== tRNA-dihydrouridine(20/20a) synthase (dusA), Yersinia pestis ==

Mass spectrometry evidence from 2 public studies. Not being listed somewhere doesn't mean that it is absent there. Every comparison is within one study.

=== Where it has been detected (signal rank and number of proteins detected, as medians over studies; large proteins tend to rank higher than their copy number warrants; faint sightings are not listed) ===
  cultured cells; no. 1100 of 1600 (1 study)

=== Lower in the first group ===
  hdfR deletion vs wild type, grown at 21 °C, in Yersinia pestis KIM10+ grown in LB broth at 21 °C to mid-exponential phase: 1.7× (n=5)
  hdfR deletion vs wild type, grown at 37 °C, in Yersinia pestis KIM10+ grown in LB broth at 37 °C to mid-exponential phase: 1.6× (n=5)